== Arabidopsis thaliana GASA1 (Gibberellin-regulated protein 1) ==

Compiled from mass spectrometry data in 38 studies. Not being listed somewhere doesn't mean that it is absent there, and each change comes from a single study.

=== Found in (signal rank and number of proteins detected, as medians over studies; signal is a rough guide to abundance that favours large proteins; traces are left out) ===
• cultured cells [no. 520 of 5100 (2 studies, 430 to 600)]
• seedling (Arabidopsis thaliana with Actinacidiphila cocklensis) [no. 660 of 2400 (1 study)]
• seedling (Arabidopsis thaliana with Actinacidiphila bryophytorum) [no. 680 of 2400 (1 study)]
• seedling [no. 1000 of 3900 (12 studies, middle half 640 to 1500)]
• shoot [no. 1100 of 4400 (5 studies, 720 to 2200)]
• rosette [no. 1100 of 3800 (3 studies, 420 to 1600)]
• root [no. 1700 of 5700 (6 studies, 620 to 3000)]
• whole plant [no. 1800 of 4900 (3 studies, 120 to 6000)]
• leaf [no. 1500 of 3100 (7 studies, 75 to 2400)]

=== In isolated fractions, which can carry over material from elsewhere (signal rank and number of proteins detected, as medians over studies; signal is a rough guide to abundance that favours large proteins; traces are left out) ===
• rosette, apoplast [no. 8 of 820 (1 study)]
• leaf, membranes [no. 640 of 2600 (1 study)]

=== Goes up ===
• seedlings of Arabidopsis thaliana Col-0 | 150 mM NaCl for 2 days vs untreated, in Col-0 | 5.9-fold (n=3)
• axenic Arabidopsis thaliana seedlings grown in vitro for 24 days | chs5 mutant vs Col-0 wild type, both mock-inoculated | 1.7-fold (n=3)
• wild-type Arabidopsis thaliana seedlings | heat acclimation (37 °C, 4.5 h) vs control 22 °C, wild type | 2.6-fold (n=3)
• rof1 rof2 double mutant Arabidopsis thaliana seedlings | heat acclimation (37 °C, 4.5 h) vs control 22 °C, rof1 rof2 double mutant | 5.9-fold (n=3)
• shoots of Arabidopsis thaliana seedlings | 48 h phosphate resupply vs continued phosphate starvation | 2.8-fold (n=4)
• Arabidopsis thaliana Col-0 plants | carbon starvation vs control with carbon | 3.3-fold (n=4)
• Arabidopsis thaliana plants | carbon starvation vs control with carbon, in atg5 knockout | 2.3-fold (n=4)
• Arabidopsis thaliana plants | carbon starvation vs control with carbon, in atg7 knockout | 2.4-fold (n=4)
• Arabidopsis thaliana plants | carbon starvation vs control with carbon, in atg8 nine-gene mutant | 2.3-fold (n=4)

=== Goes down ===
• Arabidopsis thaliana suspension cell cultures | phosphate vs phosphate-starved | 2.2-fold (n=4)
• Arabidopsis thaliana suspension cell cultures | phosphite vs phosphate-starved | 2.7-fold (n=4)
• leaves of 28-day-old Arabidopsis thaliana plants | pNHP1 line vs wild type | 1.5-fold (n=3)
• apoplastic cell wall-associated proteins extracted with CaCl2 from rosettes of Arabidopsis thaliana accession Col-0 | cold acclimation vs non-acclimated | 2-fold (n=4)
• Arabidopsis thaliana plants | nitrogen starvation vs control with nitrogen, in atg5 knockout | 1.7-fold (n=4)
• Arabidopsis thaliana plants | nitrogen starvation vs control with nitrogen, in atg7 knockout | 3-fold (n=4)
• Arabidopsis thaliana plants | nitrogen starvation vs control with nitrogen, in atg8 nine-gene mutant | 2.2-fold (n=4)

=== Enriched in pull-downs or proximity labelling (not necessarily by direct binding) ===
• roots of 3-week-old Arabidopsis thaliana seedlings | 5PCP-InsP5 bead pull-down vs control beads | 3.4-fold (n=2)